Trypanosoma cruzi Tc00.1047053509611.180 – peptide-methionine (S)-S-oxide reductase

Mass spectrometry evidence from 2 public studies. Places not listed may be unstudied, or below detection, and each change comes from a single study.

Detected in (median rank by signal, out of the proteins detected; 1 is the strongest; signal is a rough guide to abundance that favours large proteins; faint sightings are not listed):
  epimastigotes [#510 of 7500 (1 study)]
  cultured cells [#440 of 1900 (1 study)]
  trypomastigotes [#800 of 3400 (1 study)]
  amastigotes [#1200 of 4700 (1 study)]